# Lysosome-targeted (LAMP1-APEX2) versus cytosolic APEX2 proximity labeling in human HEK293T cells (rows 1–248 of 496)

APEX2 biotinylates proteins near itself within seconds once biotin-phenol and hydrogen peroxide are added, and the labelled proteins are then captured on streptavidin beads. In this comparison APEX2 was fused to LAMP1, a major glycoprotein of the lysosomal membrane, with its enzyme facing the cytosol. A cytosolic APEX2 carrying a nuclear export signal served as the reference for background labeling.

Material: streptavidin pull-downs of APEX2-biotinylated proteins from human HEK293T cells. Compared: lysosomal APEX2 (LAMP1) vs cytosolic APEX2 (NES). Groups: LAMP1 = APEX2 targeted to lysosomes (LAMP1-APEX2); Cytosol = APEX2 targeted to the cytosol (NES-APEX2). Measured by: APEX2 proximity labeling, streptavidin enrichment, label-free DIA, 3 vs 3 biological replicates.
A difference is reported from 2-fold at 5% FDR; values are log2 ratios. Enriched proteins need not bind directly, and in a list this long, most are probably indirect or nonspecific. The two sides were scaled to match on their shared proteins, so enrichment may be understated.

Of 5357 proteins compared, 496 were enriched.

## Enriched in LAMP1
- VAMP4, Vesicle-associated membrane protein 4; +10.7, 3/3 agree, q=0.04
- ACP2, Lysosomal acid phosphatase; +7.9, 3/3 agree, q=0.02
- LAMP1, Lysosome-associated membrane glycoprotein 1; +7.3, 3/3 agree, q=5e-05
- BRI3, Membrane protein BRI3; +6.0, 3/3 agree, q=0.001
- ZFYVE26, Zinc finger FYVE domain-containing protein 26; +5.7, 3/3 agree, q=0.003
- LAMTOR5, Ragulator complex protein LAMTOR5; +5.7, 3/3 agree, q=5e-05
- SIDT2, SID1 transmembrane family member 2; +5.6, 3/3 agree, q=0.001
- FLOT2, Flotillin-2; +5.6, 3/3 agree, q=8e-05
- LAMTOR3, Ragulator complex protein LAMTOR3; +5.5, 3/3 agree, q=8e-05
- LAMTOR1, Ragulator complex protein LAMTOR1; +5.5, 3/3 agree, q=5e-05
- PIP4P1, Type 1 phosphatidylinositol 4,5-bisphosphate 4-phosphatase; +5.4, 3/3 agree, q=5e-05
- STK11IP, Serine/threonine-protein kinase 11-interacting protein; +5.4, 3/3 agree, q=0.0002
- SLC12A9, Solute carrier family 12 member 9; +5.1, 3/3 agree, q=0.002
- LAMTOR2, Ragulator complex protein LAMTOR2; +5.1, 3/3 agree, q=5e-05
- ATP6V0A1, V-type proton ATPase 116 kDa subunit a 1; +5.1, 3/3 agree, q=0.0002
- FNIP2, Folliculin-interacting protein 2; +5.0, 3/3 agree, q=0.001
- ARL8A, ADP-ribosylation factor-like protein 8A; +4.9, 3/3 agree, q=0.0001
- NPC1, NPC intracellular cholesterol transporter 1; +4.7, 3/3 agree, q=7e-05
- RRAGC, Ras-related GTP-binding protein C; +4.6, 3/3 agree, q=5e-05
- TMEM192, Transmembrane protein 192; +4.5, 3/3 agree, q=5e-05
- FABP5, Fatty acid-binding protein 5; +4.4, 3/3 agree, q=0.004
- ARFGEF3, Brefeldin A-inhibited guanine nucleotide-exchange protein 3; +4.4, 3/3 agree, q=0.008
- DNAJC5, DnaJ homolog subfamily C member 5; +4.3, 3/3 agree, q=0.0002
- RRAGA, Ras-related GTP-binding protein A; +4.3, 3/3 agree, q=5e-05
- FLOT1, Flotillin-1; +4.2, 3/3 agree, q=0.0001
- LDAF1, Lipid droplet assembly factor 1; +4.2, 3/3 agree, q=0.02
- STX8, Syntaxin-8; +4.2, 3/3 agree, q=8e-05
- SCARB1, Scavenger receptor class B member 1; +4.2, 3/3 agree, q=5e-05
- INTS6L, Integrator complex subunit 6-like; +4.1, 3/3 agree, q=0.0004
- TSPAN3, Tetraspanin-3; +4.1, 3/3 agree, q=5e-05
- MCF2L, Guanine nucleotide exchange factor DBS; +4.1, 3/3 agree, q=0.003
- PCCB, Propionyl-CoA carboxylase beta chain, mitochondrial; +4.0, 3/3 agree, q=0.0001
- ACACA, Acetyl-CoA carboxylase 1; +4.0, 3/3 agree, q=8e-05
- PTGS2, Prostaglandin G/H synthase 2; +4.0, 3/3 agree, q=0.006
- CLCN3, H(+)/Cl(-) exchange transporter 3; +4.0, 3/3 agree, q=0.0003
- VTI1B, Vesicle transport through interaction with t-SNAREs homolog 1B; +4.0, 3/3 agree, q=0.0001
- PI4K2A, Phosphatidylinositol 4-kinase type 2-alpha; +4.0, 3/3 agree, q=7e-05
- SLC19A2, Thiamine transporter 1; +3.9, 3/3 agree, q=0.02
- ABHD17B, Alpha/beta hydrolase domain-containing protein 17B; +3.9, 3/3 agree, q=0.001
- STARD3NL, STARD3 N-terminal-like protein; +3.9, 3/3 agree, q=0.0004
- EIF2B1, Translation initiation factor eIF2B subunit alpha; +3.9, 3/3 agree, q=0.03
- COMMD1, COMM domain-containing protein 1; +3.9, 2/2 agree, q=0.03
- MRPL48, Large ribosomal subunit protein mL48; +3.8, 3/3 agree, q=0.03
- FYCO1, FYVE and coiled-coil domain-containing protein 1; +3.7, 3/3 agree, q=5e-05
- GDAP2, Ganglioside-induced differentiation-associated protein 2; +3.7, 3/3 agree, q=0.0001
- CLCN7, H(+)/Cl(-) exchange transporter 7; +3.6, 3/3 agree, q=0.0004
- RFT1, Man(5)GlcNAc(2)-PP-dolichol translocation protein RFT1; +3.6, 3/3 agree, q=0.02
- CLCN5, H(+)/Cl(-) exchange transporter 5; +3.6, 3/3 agree, q=0.003
- ACACB, Acetyl-CoA carboxylase 2; +3.5, 3/3 agree, q=8e-05
- CDC14A, Dual specificity protein phosphatase CDC14A; +3.4, 3/3 agree, q=0.0003
- VPS41, Vacuolar protein sorting-associated protein 41 homolog; +3.4, 3/3 agree, q=8e-05
- ARL8B, ADP-ribosylation factor-like protein 8B; +3.4, 3/3 agree, q=0.002
- SMCR8, Guanine nucleotide exchange protein SMCR8; +3.4, 3/3 agree, q=0.0002
- MTOR, Serine/threonine-protein kinase mTOR; +3.3, 3/3 agree, q=0.0003
- NCSTN, Nicastrin; +3.3, 3/3 agree, q=0.0004
- PLSCR1, Phospholipid scramblase 1; +3.3, 3/3 agree, q=0.0003
- STX7, Syntaxin-7; +3.3, 3/3 agree, q=6e-05
- BORCS5, BLOC-1-related complex subunit 5; +3.2, 3/3 agree, q=0.004
- TMEM106B, Transmembrane protein 106B; +3.2, 3/3 agree, q=0.0001
- RP9, Retinitis pigmentosa 9 protein; +3.2, 3/3 agree, q=0.009
- STX3, Syntaxin-3; +3.2, 3/3 agree, q=0.03
- OSBPL1A, Oxysterol-binding protein-related protein 1; +3.2, 3/3 agree, q=0.0002
- DEPDC5, GATOR1 complex protein DEPDC5; +3.2, 3/3 agree, q=0.02
- OPA1, Dynamin-like GTPase OPA1, mitochondrial; +3.2, 3/3 agree, q=0.0005
- C9orf72, Guanine nucleotide exchange factor C9orf72; +3.2, 3/3 agree, q=0.0003
- NINL, Ninein-like protein; +3.2, 2/2 agree, q=0.03
- BORCS7, BLOC-1-related complex subunit 7; +3.1, 3/3 agree, q=0.0003
- KXD1, KxDL motif-containing protein 1; +3.1, 3/3 agree, q=0.005
- SLC35F6, Solute carrier family 35 member F6; +3.1, 3/3 agree, q=0.0003
- SNX11, Sorting nexin-11; +3.1, 3/3 agree, q=0.001
- KIF16B, Kinesin-like protein KIF16B; +3.0, 3/3 agree, q=0.001
- PRC1, Protein regulator of cytokinesis 1; +3.0, 3/3 agree, q=0.008
- PIN1, Peptidyl-prolyl cis-trans isomerase NIMA-interacting 1; +3.0, 3/3 agree, q=0.01
- WDR24, GATOR2 complex protein WDR24; +2.9, 3/3 agree, q=0.02
- MOSPD2, Motile sperm domain-containing protein 2; +2.9, 3/3 agree, q=0.0002
- GRAMD1A, Protein Aster-A; +2.9, 3/3 agree, q=0.02
- AMOT, Angiomotin; +2.9, 3/3 agree, q=0.0002
- ATP13A2, Polyamine-transporting ATPase 13A2; +2.9, 3/3 agree, q=0.005
- GULP1, PTB domain-containing engulfment adapter protein 1; +2.9, 3/3 agree, q=0.0005
- FASTKD3, FAST kinase domain-containing protein 3, mitochondrial; +2.9, 3/3 agree, q=0.007
- GPATCH2, G patch domain-containing protein 2; +2.8, 3/3 agree, q=0.003
- MIOS, GATOR2 complex protein MIOS; +2.8, 3/3 agree, q=0.0002
- ATP6V0A2, V-type proton ATPase 116 kDa subunit a 2; +2.8, 3/3 agree, q=0.0007
- PC, Pyruvate carboxylase, mitochondrial; +2.8, 3/3 agree, q=0.0004
- LAMTOR4, Ragulator complex protein LAMTOR4; +2.8, 3/3 agree, q=0.001
- RAB7A, Ras-related protein Rab-7a; +2.7, 3/3 agree, q=5e-05
- VAMP7, Vesicle-associated membrane protein 7; +2.7, 3/3 agree, q=9e-05
- SURF6, Surfeit locus protein 6; +2.7, 3/3 agree, q=0.003
- MCCC1, Methylcrotonoyl-CoA carboxylase subunit alpha, mitochondrial; +2.6, 3/3 agree, q=0.0004
- STXBP1, Syntaxin-binding protein 1; +2.6, 3/3 agree, q=8e-05
- TMEM30A, Cell cycle control protein 50A; +2.6, 3/3 agree, q=0.001
- VPS39, Vam6/Vps39-like protein; +2.6, 3/3 agree, q=0.0003
- SLC15A4, Solute carrier family 15 member 4; +2.6, 3/3 agree, q=0.004
- SZT2, KICSTOR complex protein SZT2; +2.6, 3/3 agree, q=0.003
- GATB, Glutamyl-tRNA(Gln) amidotransferase subunit B, mitochondrial; +2.6, 3/3 agree, q=0.002
- STRADB, STE20-related kinase adapter protein beta; +2.6, 3/3 agree, q=0.0004
- BORCS6, BLOC-1-related complex subunit 6; +2.6, 3/3 agree, q=0.001
- N4BP1, NEDD4-binding protein 1; +2.6, 3/3 agree, q=0.0002
- VPS11, Vacuolar protein sorting-associated protein 11 homolog; +2.6, 3/3 agree, q=0.0004
- RUBCN, Run domain Beclin-1-interacting and cysteine-rich domain-containing protein; +2.5, 3/3 agree, q=0.04
- UBASH3B, Ubiquitin-associated and SH3 domain-containing protein B; +2.5, 3/3 agree, q=0.001
- SPG21, Maspardin; +2.5, 3/3 agree, q=0.002
- TBC1D9, TBC1 domain family member 9; +2.5, 3/3 agree, q=0.02
- RAP2B, Ras-related protein Rap-2b; +2.5, 3/3 agree, q=0.009
- SLC27A1, Long-chain fatty acid transport protein 1; +2.5, 3/3 agree, q=0.001
- DENND11, DENN domain-containing protein 11; +2.5, 3/3 agree, q=0.0004
- GRHPR, Glyoxylate reductase/hydroxypyruvate reductase; +2.5, 3/3 agree, q=0.002
- PSEN2, Presenilin-2; +2.4, 3/3 agree, q=0.002
- SPG11, Spatacsin; +2.4, 3/3 agree, q=0.007
- MAGT1, Dolichyl-diphosphooligosaccharide--protein glycosyltransferase subunit MAGT1; +2.4, 3/3 agree, q=0.003
- VPS29, Vacuolar protein sorting-associated protein 29; +2.4, 3/3 agree, q=0.003
- MFSD1, Lysosomal dipeptide transporter MFSD1; +2.4, 3/3 agree, q=0.03
- VAMP2, Vesicle-associated membrane protein 2; +2.4, 3/3 agree, q=0.02
- APLP2, Amyloid beta precursor like protein 2; +2.4, 3/3 agree, q=0.001
- SLC26A11, Sodium-independent sulfate anion transporter; +2.4, 3/3 agree, q=0.03
- STX12, Syntaxin-12; +2.4, 3/3 agree, q=8e-05
- PSMB3, Proteasome subunit beta type-3; +2.4, 3/3 agree, q=0.004
- SREK1IP1, Protein SREK1IP1; +2.4, 3/3 agree, q=0.009
- ATP6V1E1, V-type proton ATPase subunit E 1; +2.4, 3/3 agree, q=0.0002
- VPS53, Vacuolar protein sorting-associated protein 53 homolog; +2.4, 3/3 agree, q=0.005
- FER, Tyrosine-protein kinase Fer; +2.4, 3/3 agree, q=0.04
- DAXX, Death domain-associated protein 6; +2.3, 3/3 agree, q=0.02
- VPS16, Vacuolar protein sorting-associated protein 16 homolog; +2.3, 3/3 agree, q=0.0002
- FHOD3, FH1/FH2 domain-containing protein 3; +2.3, 2/2 agree, q=0.005
- ATP6V1B2, V-type proton ATPase subunit B, brain isoform; +2.3, 3/3 agree, q=8e-05
- FBXO45, F-box/SPRY domain-containing protein 1; +2.3, 3/3 agree, q=0.02
- CAT, Catalase; +2.3, 3/3 agree, q=0.003
- ALKBH1, Nucleic acid dioxygenase ALKBH1; +2.3, 2/2 agree, q=0.02
- TOM1, Target of Myb1 membrane trafficking protein; +2.3, 3/3 agree, q=0.0003
- ARGLU1, Arginine and glutamate-rich protein 1; +2.3, 3/3 agree, q=0.01
- VPS18, Vacuolar protein sorting-associated protein 18 homolog; +2.3, 3/3 agree, q=0.0003
- AMOTL1, Angiomotin-like protein 1; +2.3, 3/3 agree, q=0.0003
- PHLPP2, PH domain leucine-rich repeat-containing protein phosphatase 2; +2.2, 3/3 agree, q=0.0003
- PSEN1, Presenilin-1; +2.2, 3/3 agree, q=0.0003
- CALU, Calumenin; +2.2, 3/3 agree, q=0.0004
- WDR59, GATOR2 complex protein WDR59; +2.2, 3/3 agree, q=0.0003
- MLST8, Target of rapamycin complex subunit LST8; +2.2, 3/3 agree, q=0.007
- WDR41, WD repeat-containing protein 41; +2.2, 3/3 agree, q=0.0006
- NPRL3, GATOR1 complex protein NPRL3; +2.2, 3/3 agree, q=0.01
- TGFBR1, TGF-beta receptor type-1; +2.1, 2/2 agree, q=0.002
- TOLLIP, Toll-interacting protein; +2.1, 3/3 agree, q=0.0005
- LYSMD1, LysM and putative peptidoglycan-binding domain-containing protein 1; +2.1, 3/3 agree, q=0.001
- KIF1A, Kinesin-like protein KIF1A; +2.1, 3/3 agree, q=0.003
- ATP6V1H, V-type proton ATPase subunit H; +2.1, 3/3 agree, q=0.0002
- MRPL10, Large ribosomal subunit protein uL10m; +2.1, 3/3 agree, q=0.0007
- RPTOR, Regulatory-associated protein of mTOR; +2.1, 3/3 agree, q=0.001
- MCCC2, Methylcrotonoyl-CoA carboxylase beta chain, mitochondrial; +2.1, 3/3 agree, q=0.0004
- CYP51A1, Lanosterol 14-alpha demethylase; +2.1, 3/3 agree, q=0.001
- LUC7L2, Putative RNA-binding protein Luc7-like 2; +2.1, 3/3 agree, q=0.0008
- SYNGR1, Synaptogyrin-1; +2.0, 3/3 agree, q=0.0006
- NES, Nestin; +2.0, 3/3 agree, q=0.002
- ALYREF, THO complex subunit 4; +2.0, 3/3 agree, q=0.04
- ATR, Serine/threonine-protein kinase ATR; +2.0, 3/3 agree, q=0.01
- KIF1B, Kinesin-like protein KIF1B; +2.0, 3/3 agree, q=0.0009
- CYB5R3, NADH-cytochrome b5 reductase 3; +2.0, 3/3 agree, q=0.005
- MCRIP1, Mapk-regulated corepressor-interacting protein 1; +2.0, 3/3 agree, q=0.0005
- SRC, Proto-oncogene tyrosine-protein kinase Src; +2.0, 3/3 agree, q=0.008
- SLC25A19, Mitochondrial thiamine pyrophosphate carrier; +2.0, 3/3 agree, q=0.002
- LUC7L, Putative RNA-binding protein Luc7-like 1; +1.9, 3/3 agree, q=0.001
- ALDH1L2, Mitochondrial 10-formyltetrahydrofolate dehydrogenase; +1.9, 3/3 agree, q=0.0003
- TMCO1, Calcium load-activated calcium channel; +1.9, 3/3 agree, q=0.005
- ARL13B, ADP-ribosylation factor-like protein 13B; +1.9, 3/3 agree, q=0.0009
- SLC38A9, Neutral amino acid transporter 9; +1.9, 3/3 agree, q=0.0003
- ATG13, Autophagy-related protein 13; +1.9, 3/3 agree, q=0.03
- RANBP6, Ran-binding protein 6; +1.9, 3/3 agree, q=0.003
- FADS2, Acyl-CoA 6-desaturase; +1.9, 3/3 agree, q=0.002
- CCDC93, Coiled-coil domain-containing protein 93; +1.9, 3/3 agree, q=0.0004
- FAU, Ubiquitin-like FUBI-ribosomal protein eS30 fusion protein; +1.9, 3/3 agree, q=0.005
- SEH1L, Nucleoporin SEH1; +1.8, 3/3 agree, q=0.0006
- PLEKHG3, Pleckstrin homology domain-containing family G member 3; +1.8, 3/3 agree, q=0.001
- ATP6V1G1, V-type proton ATPase subunit G 1; +1.8, 3/3 agree, q=0.0003
- POP1, Ribonucleases P/MRP protein subunit POP1; +1.8, 3/3 agree, q=0.0003
- LDLR, Low-density lipoprotein receptor; +1.8, 3/3 agree, q=0.03
- PROSER1, Proline and serine-rich protein 1; +1.8, 3/3 agree, q=0.03
- PKP2, Plakophilin-2; +1.8, 3/3 agree, q=0.0005
- GYG2, Glycogenin-2; +1.8, 3/3 agree, q=0.02
- MFSD8, Major facilitator superfamily domain-containing protein 8; +1.8, 3/3 agree, q=0.03
- BLOC1S2, Biogenesis of lysosome-related organelles complex 1 subunit 2; +1.8, 3/3 agree, q=0.0009
- VPS35, Vacuolar protein sorting-associated protein 35; +1.8, 3/3 agree, q=0.0002
- CYSTM1, Cysteine-rich and transmembrane domain-containing protein 1; +1.8, 3/3 agree, q=0.001
- PLEKHM2, Pleckstrin homology domain-containing family M member 2; +1.7, 3/3 agree, q=0.001
- NENF, Neudesin; +1.7, 3/3 agree, q=0.04
- ATP6V1A, V-type proton ATPase catalytic subunit A; +1.7, 3/3 agree, q=0.0002
- ATP7B, Copper-transporting ATPase 2; +1.7, 3/3 agree, q=0.002
- RAP2A, Ras-related protein Rap-2a; +1.7, 3/3 agree, q=0.0002
- SLC25A17, Peroxisomal membrane protein PMP34; +1.7, 3/3 agree, q=0.006
- ALKBH8, tRNA (carboxymethyluridine(34)-5-O)-methyltransferase ALKBH8; +1.7, 2/2 agree, q=0.02
- CLP1, Polyribonucleotide 5'-hydroxyl-kinase Clp1; +1.7, 3/3 agree, q=0.004
- DSC2, Desmocollin-2; +1.7, 3/3 agree, q=0.0003
- WDR81, WD repeat-containing protein 81; +1.7, 3/3 agree, q=0.0004
- DDX46, Probable ATP-dependent RNA helicase DDX46; +1.7, 3/3 agree, q=0.03
- PDIA3, Protein disulfide-isomerase A3; +1.7, 3/3 agree, q=0.006
- TBC1D9B, TBC1 domain family member 9B; +1.7, 3/3 agree, q=0.01
- AK4, Adenylate kinase 4, mitochondrial; +1.7, 3/3 agree, q=0.006
- VPS13C, Intermembrane lipid transfer protein VPS13C; +1.7, 3/3 agree, q=0.0004
- FADS1, Acyl-CoA (8-3)-desaturase; +1.7, 3/3 agree, q=0.002
- PAPOLA, Poly(A) polymerase alpha; +1.7, 3/3 agree, q=0.001
- ADAM15, Disintegrin and metalloproteinase domain-containing protein 15; +1.7, 3/3 agree, q=0.001
- AGPAT5, 1-acyl-sn-glycerol-3-phosphate acyltransferase epsilon; +1.6, 3/3 agree, q=0.01
- NISCH, Nischarin; +1.6, 3/3 agree, q=0.001
- FKBP15, FK506-binding protein 15; +1.6, 3/3 agree, q=0.0003
- P4HB, Protein disulfide-isomerase; +1.6, 3/3 agree, q=0.003
- ZNF106, Zinc finger protein 106; +1.6, 3/3 agree, q=0.01
- ZFYVE9, Zinc finger FYVE domain-containing protein 9; +1.6, 3/3 agree, q=0.005
- LMAN1, Protein ERGIC-53; +1.6, 3/3 agree, q=0.004
- POLRMT, DNA-directed RNA polymerase, mitochondrial; +1.6, 3/3 agree, q=0.004
- SNAP23, Synaptosomal-associated protein 23; +1.6, 3/3 agree, q=0.0004
- MRPL23, Large ribosomal subunit protein uL23m; +1.6, 3/3 agree, q=0.04
- POR, NADPH--cytochrome P450 reductase; +1.6, 3/3 agree, q=0.001
- TRAPPC5, Trafficking protein particle complex subunit 5; +1.6, 3/3 agree, q=0.04
- TRAPPC3, Trafficking protein particle complex subunit 3; +1.6, 3/3 agree, q=0.02
- SNAPIN, SNARE-associated protein Snapin; +1.6, 3/3 agree, q=0.002
- RDH14, Retinol dehydrogenase 14; +1.6, 3/3 agree, q=0.008
- PHLDB3, Pleckstrin homology-like domain family B member 3; +1.6, 3/3 agree, q=0.05
- OSBPL10, Oxysterol-binding protein-related protein 10; +1.6, 3/3 agree, q=0.003
- VPS26B, Vacuolar protein sorting-associated protein 26B; +1.6, 3/3 agree, q=0.001
- SQLE, Squalene monooxygenase; +1.6, 3/3 agree, q=0.007
- GLS, Glutaminase kidney isoform, mitochondrial; +1.6, 3/3 agree, q=0.03
- VKORC1, Vitamin K epoxide reductase complex subunit 1; +1.6, 3/3 agree, q=0.02
- SNX3, Sorting nexin-3; +1.6, 3/3 agree, q=0.0004
- WDR91, WD repeat-containing protein 91; +1.6, 3/3 agree, q=0.0006
- RAB39B, Ras-related protein Rab-39B; +1.6, 3/3 agree, q=0.01
- CANX, Calnexin; +1.6, 3/3 agree, q=0.0002
- OSBPL9, Oxysterol-binding protein-related protein 9; +1.6, 3/3 agree, q=0.001
- RAB2B, Ras-related protein Rab-2B; +1.6, 3/3 agree, q=0.008
- LARS2, Leucine--tRNA ligase, mitochondrial; +1.5, 3/3 agree, q=0.0004
- VAC14, Protein VAC14 homolog; +1.5, 3/3 agree, q=0.001
- SLC25A13, Electrogenic aspartate/glutamate antiporter SLC25A13, mitochondrial; +1.5, 3/3 agree, q=0.0004
- VPS26A, Vacuolar protein sorting-associated protein 26A; +1.5, 3/3 agree, q=0.0003
- PDZD8, PDZ domain-containing protein 8; +1.5, 3/3 agree, q=0.002
- UQCR10, Cytochrome b-c1 complex subunit 9; +1.5, 3/3 agree, q=0.03
- PITRM1, Presequence protease, mitochondrial; +1.5, 3/3 agree, q=0.02
- PCK2, Phosphoenolpyruvate carboxykinase [GTP], mitochondrial; +1.5, 3/3 agree, q=0.005
- NAPG, Gamma-soluble NSF attachment protein; +1.5, 3/3 agree, q=0.01
- TMEM177, Transmembrane protein 177; +1.5, 3/3 agree, q=0.002
- PDK1, [Pyruvate dehydrogenase (acetyl-transferring)] kinase isozyme 1, mitochondrial; +1.5, 3/3 agree, q=0.004
- RBM39, RNA-binding protein 39; +1.5, 3/3 agree, q=0.01
- CCDC22, Coiled-coil domain-containing protein 22; +1.5, 3/3 agree, q=0.001
- LONP1, Lon protease homolog, mitochondrial; +1.5, 3/3 agree, q=0.006
- ASMTL, Probable bifunctional dTTP/UTP pyrophosphatase/methyltransferase protein; +1.5, 3/3 agree, q=0.01
- SRSF5, Serine/arginine-rich splicing factor 5; +1.5, 3/3 agree, q=0.02
- ABTB2, Ankyrin repeat and BTB/POZ domain-containing protein 2; +1.5, 2/2 agree, q=0.04
- GTPBP10, GTP-binding protein 10; +1.5, 3/3 agree, q=0.03
- SCARF2, Scavenger receptor class F member 2; +1.5, 3/3 agree, q=0.01

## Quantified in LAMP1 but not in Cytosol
- LAMP2, Lysosome-associated membrane glycoprotein 2; 3/3 replicates
- SLC29A3, Equilibrative nucleoside transporter 3; 3/3 replicates
- SLC11A2, Natural resistance-associated macrophage protein 2; 3/3 replicates
- TMEM63A, Mechanosensitive cation channel TMEM63A; 3/3 replicates

The top of the list is dominated by the lysosomal surface. It includes the Ragulator complex (LAMTOR1, LAMTOR2, LAMTOR3, LAMTOR5), the Rag GTPases RRAGA and RRAGC, ARL8A, the V-ATPase subunit ATP6V0A1, NPC1, TMEM192, and LAMP1 and LAMP2 themselves, where the LAMP1 signal includes the fusion bait. The LAMP1 pull-downs gave less total signal than the cytosolic ones, so the modest overall rise of mitochondrial proteins may reflect background binding rather than true proximity.